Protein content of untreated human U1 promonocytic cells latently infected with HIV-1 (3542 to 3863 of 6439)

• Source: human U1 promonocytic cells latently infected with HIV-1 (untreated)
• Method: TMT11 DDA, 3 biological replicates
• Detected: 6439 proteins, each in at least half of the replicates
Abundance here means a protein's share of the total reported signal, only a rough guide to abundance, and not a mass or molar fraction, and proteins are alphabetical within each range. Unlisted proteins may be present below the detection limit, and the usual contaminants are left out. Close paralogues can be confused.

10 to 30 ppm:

| gene | protein name |
| --- | --- |
| ABHD12 | Lysophosphatidylserine lipase ABHD12 |
| ACOT8 | Acyl-coenzyme A thioesterase 8 |
| ACTR10 | Actin-related protein 10 |
| ACTR1B | Beta-centractin |
| ALAD | Delta-aminolevulinic acid dehydratase |
| ALG2 | Alpha-1,3/1,6-mannosyltransferase ALG2 |
| ANAPC2 | Anaphase-promoting complex subunit 2 |
| ANAPC4 | Anaphase-promoting complex subunit 4 |
| ANKRD13A | Ankyrin repeat domain-containing protein 13A |
| ANKRD17 | Ankyrin repeat domain-containing protein 17 |
| ANKRD54 | Ankyrin repeat domain-containing protein 54 |
| APIP | Methylthioribulose-1-phosphate dehydratase |
| ARFGEF2 | Brefeldin A-inhibited guanine nucleotide-exchange protein 2 |
| ARHGAP18 | Rho GTPase-activating protein 18 |
| ARL1 | ADP-ribosylation factor-like protein 1 |
| ARMC8 | Armadillo repeat-containing protein 8 |
| ASAP2 | Arf-GAP with SH3 domain, ANK repeat and PH domain-containing protein 2 |
| ASF1A | Histone chaperone ASF1A |
| ATG12 | Ubiquitin-like protein ATG12 |
| ATP2B1 | Plasma membrane calcium-transporting ATPase 1 |
| ATPAF2 | ATP synthase mitochondrial F1 complex assembly factor 2 |
| BACC1 | BPTF-associated chromatin complex component 1 |
| BAP1 | Ubiquitin carboxyl-terminal hydrolase BAP1 |
| BCKDHB | 2-oxoisovalerate dehydrogenase subunit beta, mitochondrial |
| BCL2L13 | Bcl-2-like protein 13 |
| BCL7A | B-cell CLL/lymphoma 7 protein family member A |
| BCS1L | Mitochondrial chaperone BCS1 |
| BDH2 | Dehydrogenase/reductase SDR family member 6 |
| BLM | RecQ-like DNA helicase BLM |
| BLOC1S1 | Biogenesis of lysosome-related organelles complex 1 subunit 1 |
| BLOC1S5 | Biogenesis of lysosome-related organelles complex 1 subunit 5 |
| BNIP1 | Vesicle transport protein SEC20 |
| BOLA3 | BolA-like protein 3 |
| BPTF | Nucleosome-remodeling factor subunit BPTF |
| BRCA1 | Breast cancer type 1 susceptibility protein |
| BRI3BP | BRI3-binding protein |
| BUD13 | BUD13 homolog |
| C11orf98 | Uncharacterized protein C11orf98 |
| CAAP1 | Caspase activity and apoptosis inhibitor 1 |
| CACTIN | Splicing factor Cactin |
| CALCOCO2 | Calcium-binding and coiled-coil domain-containing protein 2 |
| CARD9 | Caspase recruitment domain-containing protein 9 |
| CARNMT1 | Carnosine N-methyltransferase |
| CCND3 | G1/S-specific cyclin-D3 |
| CD151 | CD151 antigen |
| CD46 | Membrane cofactor protein |
| CD74 | HLA class II histocompatibility antigen gamma chain |
| CDC123 | Translation initiation factor eIF2 assembly protein |
| CDC45 | Cell division control protein 45 homolog |
| CDCA5 | Sororin |
| CDK12 | Cyclin-dependent kinase 12 |
| CDKN2AIPNL | CDKN2AIP N-terminal-like protein |
| CENPH | Centromere protein H |
| CEP250 | Centrosome-associated protein CEP250 |
| CERS2 | Ceramide synthase 2 |
| CHCHD4 | Mitochondrial intermembrane space import and assembly protein 40 |
| CHTF18 | Chromosome transmission fidelity protein 18 homolog |
| CKS1B | Cyclin-dependent kinases regulatory subunit 1 |
| CLK3 | Dual specificity protein kinase CLK3 |
| CNOT10 | CCR4-NOT transcription complex subunit 10 |
| CNOT7 | CCR4-NOT transcription complex subunit 7 |
| COG1 | Conserved oligomeric Golgi complex subunit 1 |
| COG2 | Conserved oligomeric Golgi complex subunit 2 |
| COG8 | Conserved oligomeric Golgi complex subunit 8 |
| COPS8 | COP9 signalosome complex subunit 8 |
| COQ9 | Ubiquinone biosynthesis protein COQ9, mitochondrial |
| CPSF4 | Cleavage and polyadenylation specificity factor subunit 4 |
| CREG1 | Protein CREG1 |
| CRYZL1 | Quinone oxidoreductase-like protein 1 |
| CST7 | Cystatin-F |
| CTDSPL2 | CTD small phosphatase-like protein 2 |
| CTNNA1 | Catenin alpha-1 |
| CTSH | Pro-cathepsin H |
| CTU2 | Cytoplasmic tRNA 2-thiolation protein 2 |
| CYBC1 | Cytochrome b-245 chaperone 1 |
| CYFIP2 | Cytoplasmic FMR1-interacting protein 2 |
| DAXX | Death domain-associated protein 6 |
| DCAF8 | DDB1- and CUL4-associated factor 8 |
| DDX49 | Probable ATP-dependent RNA helicase DDX49 |
| DDX52 | Probable ATP-dependent RNA helicase DDX52 |
| DHODH | Dihydroorotate dehydrogenase (quinone), mitochondrial |
| DICER1 | Endoribonuclease Dicer |
| DOHH | Deoxyhypusine hydroxylase |
| DOP1B | Protein DOP1B |
| DUS2 | tRNA-dihydrouridine(20) synthase [NAD(P)+]-like |
| DYNLRB1 | Dynein light chain roadblock-type 1 |
| DYNLT1 | Dynein light chain Tctex-type 1 |
| DYSF | Dysferlin |
| ECI1 | Enoyl-CoA delta isomerase 1, mitochondrial |
| EIF1AD | Probable RNA-binding protein EIF1AD |
| EIF4ENIF1 | Eukaryotic translation initiation factor 4E transporter |
| ELANE | Neutrophil elastase |
| EMC3 | ER membrane protein complex subunit 3 |
| EMD | Emerin |
| EP400 | E1A-binding protein p400 |
| ERBIN | Erbin |
| ETV6 | Transcription factor ETV6 |
| EXOC6 | Exocyst complex component 6 |
| F11R | Junctional adhesion molecule A |
| FADD | FAS-associated death domain protein |
| FAM120B | Constitutive coactivator of peroxisome proliferator-activated receptor gamma |
| FAM32A | Protein FAM32A |
| FAM3C | Protein FAM3C |
| FGD4 | FYVE, RhoGEF and PH domain-containing protein 4 |
| FXR2 | RNA-binding protein FXR2 |
| GALNT7 | N-acetylgalactosaminyltransferase 7 |
| GAMT | Guanidinoacetate N-methyltransferase |
| GATB | Glutamyl-tRNA(Gln) amidotransferase subunit B, mitochondrial |
| GCSH | Glycine cleavage system H protein, mitochondrial |
| GDAP2 | Ganglioside-induced differentiation-associated protein 2 |
| GEMIN7 | Gem-associated protein 7 |
| GET4 | Golgi to ER traffic protein 4 homolog |
| GFM2 | Ribosome-releasing factor 2, mitochondrial |
| GGPS1 | Geranylgeranyl pyrophosphate synthase |
| GHITM | Growth hormone-inducible transmembrane protein |
| GINS1 | DNA replication complex GINS protein PSF1 |
| GNB1L | Guanine nucleotide-binding protein subunit beta-like protein 1 |
| GNB4 | Guanine nucleotide-binding protein subunit beta-4 |
| GOLGA5 | Golgin subfamily A member 5 |
| GOLGA7 | Golgin subfamily A member 7 |
| GOLPH3L | Golgi phosphoprotein 3-like |
| GPN1 | GPN-loop GTPase 1 |
| GRAMD4 | GRAM domain-containing protein 4 |
| GSDMD | Gasdermin-D |
| GTF2A2 | Transcription initiation factor IIA subunit 2 |
| GTF2H1 | General transcription factor IIH subunit 1 |
| GTF3A | Transcription factor IIIA |
| H3-7 | Histone H3-7 |
| HAUS7 | HAUS augmin-like complex subunit 7 |
| HAX1 | HCLS1-associated protein X-1 |
| HDHD5 | Haloacid dehalogenase-like hydrolase domain-containing 5 |
| HEBP1 | Heme-binding protein 1 |
| HELZ | Probable helicase with zinc finger domain |
| HIP1R | Huntingtin-interacting protein 1-related protein |
| HMCN1 | Hemicentin-1 |
| HNRNPCL1 | Heterogeneous nuclear ribonucleoprotein C-like 1 |
| HPS6 | BLOC-2 complex member HPS6 |
| INTS11 | Integrator complex subunit 11 |
| INTS14 | Integrator complex subunit 14 |
| IPO13 | Importin-13 |
| IPO8 | Importin-8 |
| JUND | Transcription factor JunD |
| KIF1B | Kinesin-like protein KIF1B |
| KIF20B | Kinesin-like protein KIF20B |
| KLC4 | Kinesin light chain 4 |
| KNSTRN | Small kinetochore-associated protein |
| KTI12 | Protein KTI12 homolog |
| LAGE3 | EKC/KEOPS complex subunit LAGE3 |
| LAIR1 | Leukocyte-associated immunoglobulin-like receptor 1 |
| LLPH | Protein LLP homolog |
| LRCH1 | Leucine-rich repeat and calponin homology domain-containing protein 1 |
| LRRC58 | Leucine-rich repeat-containing protein 58 |
| LSM14B | Protein LSM14 homolog B |
| MALSU1 | Mitochondrial assembly of ribosomal large subunit protein 1 |
| MAPK3 | Mitogen-activated protein kinase 3 |
| MAPT | Microtubule-associated protein tau |
| MBLAC2 | Acyl-coenzyme A thioesterase MBLAC2 |
| MBOAT7 | Membrane-bound acylglycerophosphatidylinositol O-acyltransferase MBOAT7 |
| MBP | Myelin basic protein |
| MCRIP1 | Mapk-regulated corepressor-interacting protein 1 |
| MED15 | Mediator of RNA polymerase II transcription subunit 15 |
| MED20 | Mediator of RNA polymerase II transcription subunit 20 |
| MED8 | Mediator of RNA polymerase II transcription subunit 8 |
| METTL16 | RNA N(6)-adenosine-methyltransferase METTL16 |
| MGST1 | Microsomal glutathione S-transferase 1 |
| MGST2 | Microsomal glutathione S-transferase 2 |
| Mgu | Uroporphyrinogen-III synthase |
| MIEN1 | Migration and invasion enhancer 1 |
| MIOS | GATOR2 complex protein MIOS |
| MMTAG2 | Multiple myeloma tumor-associated protein 2 |
| MORF4L1 | Mortality factor 4-like protein 1 |
| MPV17 | Mitochondrial inner membrane protein Mpv17 |
| MRPL10 | Large ribosomal subunit protein uL10m |
| MRPL14 | Large ribosomal subunit protein uL14m |
| MRPL40 | Large ribosomal subunit protein mL40 |
| MRPL50 | Large ribosomal subunit protein mL50 |
| MRPL53 | Large ribosomal subunit protein mL53 |
| MRPL57 | Large ribosomal subunit protein mL63 |
| MTMR9 | Myotubularin-related protein 9 |
| MVK | Mevalonate kinase |
| MYH10 | Myosin-10 |
| MYO5A | Unconventional myosin-Va |
| NABP2 | SOSS complex subunit B1 |
| NAT1 | Arylamine N-acetyltransferase 1 |
| NCAPH2 | Condensin-2 complex subunit H2 |
| NCK1 | SH2/SH3 adapter protein NCK1 |
| NDC1 | Nucleoporin NDC1 |
| NMI | N-myc-interactor |
| NMNAT1 | Nicotinamide/nicotinic acid mononucleotide adenylyltransferase 1 |
| NOM1 | Nucleolar MIF4G domain-containing protein 1 |
| NR3C1 | Glucocorticoid receptor |
| NRF1 | Nuclear respiratory factor 1 |
| NSMCE1 | Non-structural maintenance of chromosomes element 1 homolog |
| NT5DC3 | 5'-nucleotidase domain-containing protein 3 |
| NTMT1 | N-terminal Xaa-Pro-Lys N-methyltransferase 1 |
| NUB1 | NEDD8 ultimate buster 1 |
| NUMB | Protein numb homolog |
| OCRL | Inositol polyphosphate 5-phosphatase OCRL |
| ORC4 | Origin recognition complex subunit 4 |
| PAK4 | Serine/threonine-protein kinase PAK 4 |
| PDLIM2 | PDZ and LIM domain protein 2 |
| PDP1 | [Pyruvate dehydrogenase [acetyl-transferring]]-phosphatase 1, mitochondrial |
| PDXP | Chronophin |
| PHF14 | PHD finger protein 14 |
| PHF8 | Histone lysine demethylase PHF8 |
| PHKA2 | Phosphorylase b kinase regulatory subunit alpha, liver isoform |
| PHPT1 | 14 kDa phosphohistidine phosphatase |
| PIKFYVE | 1-phosphatidylinositol 3-phosphate 5-kinase |
| PIP4K2C | Phosphatidylinositol 5-phosphate 4-kinase type-2 gamma |
| PKLR | Pyruvate kinase PKLR |
| PLEKHF2 | Pleckstrin homology domain-containing family F member 2 |
| PLGRKT | Plasminogen receptor (KT) |
| PNPLA6 | Patatin-like phospholipase domain-containing protein 6 |
| POLE4 | DNA polymerase epsilon subunit 4 |
| POLR2G | DNA-directed RNA polymerase II subunit RPB7 |
| POLR3D | DNA-directed RNA polymerase III subunit RPC4 |
| POLR3E | DNA-directed RNA polymerase III subunit RPC5 |
| PPIE | Peptidyl-prolyl cis-trans isomerase E |
| PRKAR2B | cAMP-dependent protein kinase type II-beta regulatory subunit |
| PRKD2 | Serine/threonine-protein kinase D2 |
| PRR12 | Proline-rich protein 12 |
| PTP4A2 | Protein tyrosine phosphatase type IVA 2 |
| PTPRE | Receptor-type tyrosine-protein phosphatase epsilon |
| PVR | Poliovirus receptor |
| PXN | Paxillin |
| QRSL1 | Glutamyl-tRNA(Gln) amidotransferase subunit A, mitochondrial |
| RAB27B | Ras-related protein Rab-27B |
| RAB33A | Ras-related protein Rab-33A |
| RAB4A | Ras-related protein Rab-4A |
| RAB5B | Ras-related protein Rab-5B |
| RAB9A | Ras-related protein Rab-9A |
| RABGAP1L | Rab GTPase-activating protein 1-like |
| RABGGTB | Geranylgeranyl transferase type-2 subunit beta |
| RAD51 | DNA repair protein RAD51 homolog 1 |
| RAF1 | RAF proto-oncogene serine/threonine-protein kinase |
| RAMAC | RNA guanine-N7 methyltransferase activating subunit |
| RASA3 | Ras GTPase-activating protein 3 |
| RBCK1 | RanBP-type and C3HC4-type zinc finger-containing protein 1 |
| RBM5 | RNA-binding protein 5 |
| RGS19 | Regulator of G-protein signaling 19 |
| RIOK2 | Serine/threonine-protein kinase RIO2 |
| RIOX1 | Ribosomal oxygenase 1 |
| RNF181 | E3 ubiquitin-protein ligase RNF181 |
| RPAP1 | RNA polymerase II-associated protein 1 |
| RPS29 | Small ribosomal subunit protein uS14 |
| RRAGC | Ras-related GTP-binding protein C |
| RSBN1 | Lysine-specific demethylase 9 |
| RTN3 | Reticulon-3 |
| RWDD4 | RWD domain-containing protein 4 |
| S100A9 | Protein S100-A9 |
| SAMD1 | Sterile alpha motif domain-containing protein 1 |
| SAR1B | Small COPII coat GTPase SAR1B |
| SASS6 | Spindle assembly abnormal protein 6 homolog |
| SCML2 | Sex comb on midleg-like protein 2 |
| SDCCAG8 | Serologically defined colon cancer antigen 8 |
| SDSL | Serine dehydratase-like |
| SEC24B | Protein transport protein Sec24B |
| SEPHS2 | Selenide, water dikinase 2 |
| SEPTIN8 | Septin-8 |
| SETDB1 | Histone-lysine N-methyltransferase SETDB1 |
| SGPL1 | Sphingosine-1-phosphate lyase 1 |
| SIGLEC5 | Sialic acid-binding Ig-like lectin 5 |
| SKA2 | Spindle and kinetochore-associated protein 2 |
| SLAIN2 | SLAIN motif-containing protein 2 |
| SLC39A14 | Metal cation symporter ZIP14 |
| SMARCD1 | SWI/SNF-related matrix-associated actin-dependent regulator of chromatin subfamily D member 1 |
| SMG1 | Serine/threonine-protein kinase SMG1 |
| SMG8 | Nonsense-mediated mRNA decay factor SMG8 |
| SMYD3 | Histone-lysine N-methyltransferase SMYD3 |
| SNRK | SNF-related serine/threonine-protein kinase |
| SNRPE | Small nuclear ribonucleoprotein E |
| SPC25 | Kinetochore protein Spc25 |
| SPECC1 | Cytospin-B |
| SRA1 | Steroid receptor RNA activator 1 |
| SRCAP | Helicase SRCAP |
| SSH2 | Protein phosphatase Slingshot homolog 2 |
| STAT5A | Signal transducer and activator of transcription 5A |
| STRN4 | Striatin-4 |
| STX18 | Syntaxin-18 |
| STX3 | Syntaxin-3 |
| STX5 | Syntaxin-5 |
| SYNRG | Synergin gamma |
| TAF6 | Transcription initiation factor TFIID subunit 6 |
| TAP1 | Antigen peptide transporter 1 |
| TBCC | Tubulin-specific chaperone C |
| TCAF1 | TRPM8 channel-associated factor 1 |
| TFAP4 | Transcription factor AP-4 |
| TFCP2 | Alpha-globin transcription factor CP2 |
| TMED8 | Protein TMED8 |
| TMEM161A | Transmembrane protein 161A |
| TMEM38B | Trimeric intracellular cation channel type B |
| TNFAIP2 | Tumor necrosis factor alpha-induced protein 2 |
| TOP3A | DNA topoisomerase 3-alpha |
| TOR1A | Torsin-1A |
| TOX4 | TOX high mobility group box family member 4 |
| TRAPPC4 | Trafficking protein particle complex subunit 4 |
| TRAPPC5 | Trafficking protein particle complex subunit 5 |
| TRERF1 | Transcriptional-regulating factor 1 |
| TRIM4 | E3 ubiquitin-protein ligase TRIM4 |
| TRMT1L | tRNA (guanine(27)-N(2))-dimethyltransferase |
| TRMT61A | tRNA (adenine(58)-N(1))-methyltransferase catalytic subunit TRMT61A |
| TSEN54 | tRNA-splicing endonuclease subunit Sen54 |
| UBA7 | Ubiquitin-like modifier-activating enzyme 7 |
| UBAC1 | Ubiquitin-associated domain-containing protein 1 |
| UBASH3B | Ubiquitin-associated and SH3 domain-containing protein B |
| UBE2E1 | Ubiquitin-conjugating enzyme E2 E1 |
| UBP1 | Upstream-binding protein 1 |
| UBQLN4 | Ubiquilin-4 |
| UQCR10 | Cytochrome b-c1 complex subunit 9 |
| USP16 | Ubiquitin carboxyl-terminal hydrolase 16 |
| USP36 | Ubiquitin carboxyl-terminal hydrolase 36 |
| VIPAS39 | Spermatogenesis-defective protein 39 homolog |
| VKORC1L1 | Vitamin K epoxide reductase complex subunit 1-like protein 1 |
| VPS35L | VPS35 endosomal protein-sorting factor-like |
| VPS41 | Vacuolar protein sorting-associated protein 41 homolog |
| WARS2 | Tryptophan--tRNA ligase, mitochondrial |
| WASH2P | WAS protein family homolog 2 |
| WDR48 | WD repeat-containing protein 48 |
| WIZ | Protein Wiz |
| ZC3H7B | Zinc finger CCCH domain-containing protein 7B |
| ZNF609 | Zinc finger protein 609 |
| ZWILCH | Protein zwilch homolog |